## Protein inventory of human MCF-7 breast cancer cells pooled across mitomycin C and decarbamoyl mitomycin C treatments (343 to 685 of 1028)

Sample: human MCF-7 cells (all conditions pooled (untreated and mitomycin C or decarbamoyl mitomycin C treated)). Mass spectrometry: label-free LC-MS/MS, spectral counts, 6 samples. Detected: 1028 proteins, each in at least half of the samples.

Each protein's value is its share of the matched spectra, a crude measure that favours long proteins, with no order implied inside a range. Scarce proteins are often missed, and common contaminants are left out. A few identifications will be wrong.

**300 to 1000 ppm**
Symbol	Protein name
ACAA1	3-ketoacyl-CoA thiolase, peroxisomal
ACTBL2	Beta-actin-like protein 2
ACTC1	Actin, alpha cardiac muscle 1
ACTN1	Alpha-actinin-1
ACTR1A	Alpha-centractin
ADH5	Alcohol dehydrogenase class-3
AP2B1	AP-2 complex subunit beta
ARCN1	Coatomer subunit delta
ARHGDIA	Rho GDP-dissociation inhibitor 1
ARL1	ADP-ribosylation factor-like protein 1
ARL3	ADP-ribosylation factor-like protein 3
ARMC10	Armadillo repeat-containing protein 10
ASNS	Asparagine synthetase [glutamine-hydrolyzing]
ASS1	Argininosuccinate synthase
ATP2A3	Sarcoplasmic/endoplasmic reticulum calcium ATPase 3
ATP5PD	ATP synthase peripheral stalk subunit d, mitochondrial
ATP6V1A	V-type proton ATPase catalytic subunit A
BAG6	Large proline-rich protein BAG6
BCAP31	B-cell receptor-associated protein 31
BLVRB	Flavin reductase (NADPH)
CAPN1	Calpain-1 catalytic subunit
CBR1	Carbonyl reductase [NADPH] 1
CBX1	Chromobox protein homolog 1
CCT4	T-complex protein 1 subunit delta
CCT5	T-complex protein 1 subunit epsilon
CCT6A	T-complex protein 1 subunit zeta
CD276	CD276 antigen
CHD4	Chromodomain-helicase-DNA-binding protein 4
CHMP4B	Charged multivesicular body protein 4b
CIRBP	Cold-inducible RNA-binding protein
CLIC3	Chloride intracellular channel protein 3
CLTA	Clathrin light chain A
CNDP2	Cytosolic non-specific dipeptidase
CORO1B	Coronin-1B
COX4I1	Cytochrome c oxidase subunit 4 isoform 1, mitochondrial
COX5B	Cytochrome c oxidase subunit 5B, mitochondrial
COX6B1	Cytochrome c oxidase subunit 6B1
CPT1A	Carnitine O-palmitoyltransferase 1, liver isoform
CSDE1	Cold shock domain-containing protein E1
CSE1L	Exportin-2
DARS1	Aspartate--tRNA ligase, cytoplasmic
DCAF7	DDB1- and CUL4-associated factor 7
DCXR	L-xylulose reductase
DDB1	DNA damage-binding protein 1
DDX17	Probable ATP-dependent RNA helicase DDX17
DDX46	Probable ATP-dependent RNA helicase DDX46
DECR1	2,4-dienoyl-CoA reductase [(3E)-enoyl-CoA-producing], mitochondrial
DEK	Protein DEK
DHRS2	Dehydrogenase/reductase SDR family member 2, mitochondrial
DHRS7	Dehydrogenase/reductase SDR family member 7
DHX15	ATP-dependent RNA helicase DHX15
DLD	Dihydrolipoyl dehydrogenase, mitochondrial
DLST	Dihydrolipoyllysine-residue succinyltransferase component of 2-oxoglutarate dehydrogenase complex, mitochondrial
DNAJA1	DnaJ homolog subfamily A member 1
DNAJB11	DnaJ homolog subfamily B member 11
DPYSL2	Dihydropyrimidinase-related protein 2
DYNC1I2	Cytoplasmic dynein 1 intermediate chain 2
EBNA1BP2	Probable rRNA-processing protein EBP2
EEF1B2	Elongation factor 1-beta
EEF1G	Elongation factor 1-gamma
EIF3B	Eukaryotic translation initiation factor 3 subunit B
EIF6	Eukaryotic translation initiation factor 6
EMC2	ER membrane protein complex subunit 2
EMC7	Endoplasmic reticulum membrane protein complex subunit 7
EMD	Emerin
EPCAM	Epithelial cell adhesion molecule
ERLIN2	Erlin-2
F11R	Junctional adhesion molecule A
FAM83H	Protein FAM83H
FLII	Protein flightless-1 homolog
GBA1	Lysosomal acid glucosylceramidase
GFPT1	Glutamine--fructose-6-phosphate aminotransferase [isomerizing] 1
GLRX5	Glutaredoxin-related protein 5, mitochondrial
GMPS	GMP synthase [glutamine-hydrolyzing]
GNA13	Guanine nucleotide-binding protein subunit alpha-13
GNAI2	Guanine nucleotide-binding protein G(i) subunit alpha-2
GNAI3	Guanine nucleotide-binding protein G(i) subunit alpha-3
GSPT1	Eukaryotic peptide chain release factor GTP-binding subunit ERF3A
H1-1	Histone H1.1
H1-3	Histone H1.3
H2AC4/H2AC25/H2AC6	Histone H2A type 1-B/E
H2AZ1	Histone H2A.Z
H3C1	Histone H3.1
HDGF	Hepatoma-derived growth factor
HDGFL3	Hepatoma-derived growth factor-related protein 3
HDLBP	Vigilin
HMGN2	Non-histone chromosomal protein HMG-17
HMX3	Homeobox protein HMX3
HNRNPA0	Heterogeneous nuclear ribonucleoprotein A0
HNRNPH2	Heterogeneous nuclear ribonucleoprotein H2
HNRNPUL1	Heterogeneous nuclear ribonucleoprotein U-like protein 1
HP1BP3	Heterochromatin protein 1-binding protein 3
HSPE1	10 kDa heat shock protein, mitochondrial
HUWE1	E3 ubiquitin-protein ligase HUWE1
IARS1	Isoleucine--tRNA ligase, cytoplasmic
IDH3A	Isocitrate dehydrogenase [NAD] subunit alpha, mitochondrial
IDH3B	Isocitrate dehydrogenase [NAD] subunit beta, mitochondrial
ILVBL	2-hydroxyacyl-CoA lyase 2
IST1	IST1 homolog
KARS1	Lysine--tRNA ligase
KPNA2	Importin subunit alpha-1
KPNA3	Importin subunit alpha-4
KPNA6/KPNA1	Importin subunit alpha-7
LAMP1	Lysosome-associated membrane glycoprotein 1
LGALS1	Galectin-1
LLGL2	LLGL scribble cell polarity complex component 2
LMNB2	Lamin-B2
LUC7L2	Putative RNA-binding protein Luc7-like 2
M6PR	Cation-dependent mannose-6-phosphate receptor
MAL2	Protein MAL2
MBOAT7	Membrane-bound acylglycerophosphatidylinositol O-acyltransferase MBOAT7
MCCC1	Methylcrotonoyl-CoA carboxylase subunit alpha, mitochondrial
MCM2	DNA replication licensing factor MCM2
MYO1B	Unconventional myosin-Ib
NAMPT	Nicotinamide phosphoribosyltransferase
NAPA	Alpha-soluble NSF attachment protein
NAT10	RNA cytidine acetyltransferase
NCSTN	Nicastrin
NDUFS1	NADH-ubiquinone oxidoreductase 75 kDa subunit, mitochondrial
NDUFS3	NADH dehydrogenase [ubiquinone] iron-sulfur protein 3, mitochondrial
NIT2	Omega-amidase NIT2
NMD3	60S ribosomal export protein NMD3
NME1	Nucleoside diphosphate kinase A
NONO	Non-POU domain-containing octamer-binding protein
NOP58	Nucleolar protein 58
NPEPPS	Puromycin-sensitive aminopeptidase
NSUN2	RNA cytosine C(5)-methyltransferase NSUN2
NUDCD1	NudC domain-containing protein 1
NUP210	Nuclear pore membrane glycoprotein 210
PA2G4	Proliferation-associated protein 2G4
PABPC1	Polyadenylate-binding protein 1
PEBP1	Phosphatidylethanolamine-binding protein 1
PEX11B	Peroxisomal membrane protein 11B
PGD	6-phosphogluconate dehydrogenase, decarboxylating
PGRMC1	Membrane-associated progesterone receptor component 1
PHGDH	D-3-phosphoglycerate dehydrogenase
POLR1C	DNA-directed RNA polymerases I and III subunit RPAC1
POTEJ	POTE ankyrin domain family member J
PPP1CB	Serine/threonine-protein phosphatase PP1-beta catalytic subunit
PPP2CA	Serine/threonine-protein phosphatase 2A catalytic subunit alpha isoform
PRDX1	Peroxiredoxin-1
PRDX5	Peroxiredoxin-5, mitochondrial
PRKAA1	5'-AMP-activated protein kinase catalytic subunit alpha-1
PRPF40A	Pre-mRNA-processing factor 40 homolog A
PSMC1	26S proteasome regulatory subunit 4
PSMC2	26S proteasome regulatory subunit 7
PSMC4	26S proteasome regulatory subunit 6B
PSMC5	26S proteasome regulatory subunit 8
PSMC6	26S proteasome regulatory subunit 10B
PSPC1	Paraspeckle component 1
PTGES3	Prostaglandin E synthase 3
PTPN1	Tyrosine-protein phosphatase non-receptor type 1
PURA	Transcriptional activator protein Pur-alpha
PURB	Transcriptional regulator protein Pur-beta
RAB10	Ras-related protein Rab-10
RAB18	Ras-related protein Rab-18
RAB1A	Ras-related protein Rab-1A
RAB35	Ras-related protein Rab-35
RAB3D	Ras-related protein Rab-3D
RAP1B	Ras-related protein Rap-1b
RBBP4	Histone-binding protein RBBP4
RBM39	RNA-binding protein 39
RBM4	RNA-binding protein 4
RHOC	Rho-related GTP-binding protein RhoC
RNPEP	Aminopeptidase B
RPL10A	Large ribosomal subunit protein uL1
RPL11	Large ribosomal subunit protein uL5
RPL15	Large ribosomal subunit protein eL15
RPL17	Large ribosomal subunit protein uL22
RPL18A	Large ribosomal subunit protein eL20
RPL30	Large ribosomal subunit protein eL30
RPL35	Large ribosomal subunit protein uL29
RPL9	Large ribosomal subunit protein uL6
RPLP1	Large ribosomal subunit protein P1
RPS10	Small ribosomal subunit protein eS10
RPS11	Small ribosomal subunit protein uS17
RPS14	Small ribosomal subunit protein uS11
RPS17	Small ribosomal subunit protein eS17
RPS18	Small ribosomal subunit protein uS13
RPS19	Small ribosomal subunit protein eS19
RPS6	Small ribosomal subunit protein eS6
RPS6KB1	Ribosomal protein S6 kinase beta-1
RPS7	Small ribosomal subunit protein eS7
RPS9	Small ribosomal subunit protein uS4
S100A13	Protein S100-A13
SARS1	Serine--tRNA ligase, cytoplasmic
SCARB2	Lysosome membrane protein 2
SCRN1	Secernin-1
SEC13	Protein SEC13 homolog
SEC23A	Protein transport protein Sec23A
SEL1L	Protein sel-1 homolog 1
SEPTIN2	Septin-2
SF3B1	Splicing factor 3B subunit 1
SFXN1	Sideroflexin-1
SKIC8	Superkiller complex protein 8
SLC1A5	Neutral amino acid transporter B(0)
SLC25A13	Electrogenic aspartate/glutamate antiporter SLC25A13, mitochondrial
SMC1A	Structural maintenance of chromosomes protein 1A
SNRNP70	U1 small nuclear ribonucleoprotein 70 kDa
SNRPD1	Small nuclear ribonucleoprotein Sm D1
SQOR	Sulfide:quinone oxidoreductase, mitochondrial
SRPRB	Signal recognition particle receptor subunit beta
SRSF10	Serine/arginine-rich splicing factor 10
SRSF9	Serine/arginine-rich splicing factor 9
SSB	Lupus La protein
STOM	Stomatin
SURF4	Surfeit locus protein 4
SYNCRIP	Heterogeneous nuclear ribonucleoprotein Q
TAGLN2	Transgelin-2
TARDBP	TAR DNA-binding protein 43
TFRC	Transferrin receptor protein 1
TM9SF2	Transmembrane 9 superfamily member 2
TM9SF4	Transmembrane 9 superfamily member 4
TMED3	Transmembrane emp24 domain-containing protein 3
TMED7	Transmembrane emp24 domain-containing protein 7
TMED9	Transmembrane emp24 domain-containing protein 9
TMEM205	Transmembrane protein 205
TMOD3	Tropomodulin-3
TMPO	Lamina-associated polypeptide 2, isoform alpha
TMX1	Thioredoxin-related transmembrane protein 1
TNPO1	Transportin-1
TOMM40	Mitochondrial import receptor subunit TOM40 homolog
TPBG	Trophoblast glycoprotein
TPD52L2	Tumor protein D54
TUBB1	Tubulin beta-1 chain
TUBB6	Tubulin beta-6 chain
TXN	Thioredoxin
U2AF1	Splicing factor U2AF 35 kDa subunit
U2AF2	Splicing factor U2AF 65 kDa subunit
UAP1L1	UDP-N-acetylhexosamine pyrophosphorylase-like protein 1
UBTF	Nucleolar transcription factor 1
UGGT1	UDP-glucose:glycoprotein glucosyltransferase 1
UNC45A	Protein unc-45 homolog A
UQCRB	Cytochrome b-c1 complex subunit 7
UQCRFS1	Cytochrome b-c1 complex subunit Rieske, mitochondrial
VPS35	Vacuolar protein sorting-associated protein 35
YBX1	Y-box-binding protein 1
YWHAE	14-3-3 protein epsilon

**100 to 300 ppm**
Gene name	Name
ACIN1	Apoptotic chromatin condensation inducer in the nucleus
ACOT7	Cytosolic acyl coenzyme A thioester hydrolase
ACP1	Low molecular weight phosphotyrosine protein phosphatase
ACTR3	Actin-related protein 3
AKR1C2	Aldo-keto reductase family 1 member C2
ANP32A/ANP32B	Acidic leucine-rich nuclear phosphoprotein 32 family member A
ANXA3	Annexin A3
AP1M2	AP-1 complex subunit mu-2
AP2M1	AP-2 complex subunit mu
ATAD3A	ATPase family AAA domain-containing protein 3A
ATP5PB	ATP synthase peripheral stalk subunit b, mitochondrial
BASP1	Brain acid soluble protein 1
BRI3BP	BRI3-binding protein
CCT7	T-complex protein 1 subunit eta
CISD2	CDGSH iron-sulfur domain-containing protein 2
COPG2	Coatomer subunit gamma-2
CORO7	Coronin-7
CS	Citrate synthase, mitochondrial
DDX19A/DDX19B	ATP-dependent RNA helicase DDX19A
DDX39B	Spliceosome RNA helicase DDX39B
DDX6	Probable ATP-dependent RNA helicase DDX6
DHCR7	7-dehydrocholesterol reductase
DHRS4	Dehydrogenase/reductase SDR family member 4
DNAJA3	DnaJ homolog subfamily A member 3, mitochondrial
DNAJB6	DnaJ homolog subfamily B member 6
DPM1	Dolichol-phosphate mannosyltransferase subunit 1
DPP3	Dipeptidyl peptidase 3
EDC4	Enhancer of mRNA-decapping protein 4
EEF1D	Elongation factor 1-delta
EIF2AK2	Interferon-induced, double-stranded RNA-activated protein kinase
EIF3F	Eukaryotic translation initiation factor 3 subunit F
EIF4G1	Eukaryotic translation initiation factor 4 gamma 1
ELAVL1	ELAV-like protein 1
ELOB	Elongin-B
FEN1	Flap endonuclease 1
FLOT1	Flotillin-1
FXR1	RNA-binding protein FXR1
GDPD3	Lysophospholipase D GDPD3
GRWD1	Glutamate-rich WD repeat-containing protein 1
HMGB3	High mobility group protein B3
HSPA1L	Heat shock 70 kDa protein 1-like
ILF3	Interleukin enhancer-binding factor 3
IPO7	Importin-7
MACROD1	ADP-ribose glycohydrolase MACROD1
MACROH2A2	Core histone macro-H2A.2
MCM4	DNA replication licensing factor MCM4
MCM5	DNA replication licensing factor MCM5
MOCS3	Adenylyltransferase and sulfurtransferase MOCS3
MYO1C	Unconventional myosin-Ic
NAP1L4	Nucleosome assembly protein 1-like 4
NDUFA5	NADH dehydrogenase [ubiquinone] 1 alpha subcomplex subunit 5
NDUFB10	NADH dehydrogenase [ubiquinone] 1 beta subcomplex subunit 10
NDUFB9	NADH dehydrogenase [ubiquinone] 1 beta subcomplex subunit 9
NDUFV1	NADH dehydrogenase [ubiquinone] flavoprotein 1, mitochondrial
NIPSNAP1	Protein NipSnap homolog 1
NRAS/HRAS	GTPase NRas
OS9	Protein OS-9
PDXDC1	Pyridoxal-dependent decarboxylase domain-containing protein 1
PHPT1	14 kDa phosphohistidine phosphatase
PIGS	GPI-anchor transamidase component PIGS
POTEF	POTE ankyrin domain family member F
PPA1	Inorganic pyrophosphatase
PRDX4	Peroxiredoxin-4
PRPF19	Pre-mRNA-processing factor 19
PRPF31	U4/U6 small nuclear ribonucleoprotein Prp31
PSMD11	26S proteasome non-ATPase regulatory subunit 11
PSMD6	26S proteasome non-ATPase regulatory subunit 6
RAB11A	Ras-related protein Rab-11A
RAB31	Ras-related protein Rab-31
RAE1	mRNA export factor RAE1
RALA	Ras-related protein Ral-A
RALY	RNA-binding protein Raly
RAP2B	Ras-related protein Rap-2b
RPL10	Large ribosomal subunit protein uL16
RPL13	Large ribosomal subunit protein eL13
RPL13A	Large ribosomal subunit protein uL13
RPL14	Large ribosomal subunit protein eL14
RPL19	Large ribosomal subunit protein eL19
RPL22	Large ribosomal subunit protein eL22
RPL23A	Large ribosomal subunit protein uL23
RPL29	Large ribosomal subunit protein eL29
RPL39/RPL39P5	Large ribosomal subunit protein eL39
RPS26	Small ribosomal subunit protein eS26
RSL1D1	Ribosomal L1 domain-containing protein 1
RTCB	RNA-splicing ligase RtcB homolog
S100A16	Protein S100-A16
SAR1B	Small COPII coat GTPase SAR1B
SEC22B	Vesicle-trafficking protein SEC22b
SEC31A	Protein transport protein Sec31A
SLC25A24	Mitochondrial adenyl nucleotide antiporter SLC25A24
SPTAN1	Spectrin alpha chain, non-erythrocytic 1
SPTBN1	Spectrin beta chain, non-erythrocytic 1
SRI	Sorcin
SSR4	Translocon-associated protein subunit delta
STRAP	Serine-threonine kinase receptor-associated protein
SUB1	Activated RNA polymerase II transcriptional coactivator p15
SUCLG2	Succinate--CoA ligase [GDP-forming] subunit beta, mitochondrial
TCP1	T-complex protein 1 subunit alpha
TLN1	Talin-1
TPM3	Tropomyosin alpha-3 chain
TPP1	Tripeptidyl-peptidase 1
TUBAL3	Tubulin alpha chain-like 3
TUBB2A	Tubulin beta-2A chain
TXNDC17	Thioredoxin domain-containing protein 17
YWHAG	14-3-3 protein gamma